Cct7, T-complex protein 1 subunit eta, Cavia porcellus

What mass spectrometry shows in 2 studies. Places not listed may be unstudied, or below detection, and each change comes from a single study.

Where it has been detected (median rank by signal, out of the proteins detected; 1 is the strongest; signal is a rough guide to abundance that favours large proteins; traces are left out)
• retina	#170 of 6600 (1 study)
• choroid	#210 of 6700 (1 study)
• sclera	#320 of 6100 (1 study)
• cochlea	#400 of 1300 (1 study)